## ARHGEF7 – Rho guanine nucleotide exchange factor 7 in Macaca fascicularis [A0A2K5W795]

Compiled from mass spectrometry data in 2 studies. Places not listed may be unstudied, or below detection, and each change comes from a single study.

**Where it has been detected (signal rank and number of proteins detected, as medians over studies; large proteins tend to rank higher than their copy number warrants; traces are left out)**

  cerebral cortex | #1100 of 5300 (1 study)
  spinal cord | #2800 of 5200 (1 study)

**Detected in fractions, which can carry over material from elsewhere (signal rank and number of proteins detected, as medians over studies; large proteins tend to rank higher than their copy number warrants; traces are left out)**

  cerebral cortex, synaptosomes | #1300 of 7900 (1 study)